== At1g52670, Single hybrid motif superfamily protein, Arabidopsis thaliana [AT1G52670] ==

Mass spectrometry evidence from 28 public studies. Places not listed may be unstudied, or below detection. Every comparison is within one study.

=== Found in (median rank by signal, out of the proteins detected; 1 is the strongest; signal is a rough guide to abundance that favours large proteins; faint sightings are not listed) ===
- cell suspension culture [#680 of 4800 (1 study)]
- dry seed [#1100 of 2800 (1 study)]
- shoot [#1700 of 6000 (3 studies, 1200 to 2000)]
- whole plant [#1500 of 4900 (3 studies, 900 to 1900)]
- root [#2000 of 7600 (3 studies, 1800 to 5100)]
- seedling [#1600 of 4100 (10 studies, middle half 1500 to 1800)]
- leaf [#1400 of 3000 (3 studies, 1400 to 1500)]
- rosette [#2000 of 3800 (3 studies, 1300 to 2100)]
- leaf epidermis [#2400 of 3700 (1 study)]
- cultured cells [#2300 of 3500 (3 studies, 540 to 4200)]

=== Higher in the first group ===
- 72 h white light vs 0 h (etiolated), in whole seedlings of Arabidopsis thaliana Col-0 grown 3 days in the dark: 1.8× (n=3)
- 96 h white light vs 0 h (etiolated), in whole seedlings of Arabidopsis thaliana Col-0 grown 3 days in the dark: 1.8× (n=3)

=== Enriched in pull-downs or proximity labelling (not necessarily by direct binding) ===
- Turbo-FMT pull-down vs Turbo-YFP pull-down, in streptavidin pull-downs of biotinylated proteins from Arabidopsis thaliana seedlings: 3.3× (n=3)